Drosophila melanogaster Cpr64Ab, Cuticular protein 64Ab

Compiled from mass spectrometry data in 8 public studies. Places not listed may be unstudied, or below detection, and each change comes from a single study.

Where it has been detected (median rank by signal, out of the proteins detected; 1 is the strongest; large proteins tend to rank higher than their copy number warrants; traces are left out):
female reproductive tract; no. 750 of 1700 (1 study)
whole body; no. 1400 of 4900 (2 studies, 960 to 1800)
head; no. 1900 of 5300 (3 studies, 1000 to 2400)
flight muscle; no. 1300 of 2200 (1 study)
testis; no. 3800 of 5700 (1 study)

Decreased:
whole third instar Drosophila melanogaster larvae | heterozygous dilp1 mutation vs mtDNA mutator alone | 1.6-fold (n=4)